Drosophila melanogaster CG17514 (Lethal (3) 80Fj, isoform A)

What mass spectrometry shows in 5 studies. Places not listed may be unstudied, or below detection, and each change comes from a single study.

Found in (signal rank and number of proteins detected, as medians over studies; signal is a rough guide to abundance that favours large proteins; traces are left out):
S2R+ cells [no. 330 of 4200 (1 study)]
whole body [no. 870 of 3100 (1 study)]
male accessory gland [no. 820 of 1500 (1 study)]

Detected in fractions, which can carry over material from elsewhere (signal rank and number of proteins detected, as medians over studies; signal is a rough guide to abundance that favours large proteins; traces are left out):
S2 cells, lipid droplets [no. 270 of 4100 (1 study)]
embryo, nucleus [no. 840 of 3600 (1 study)]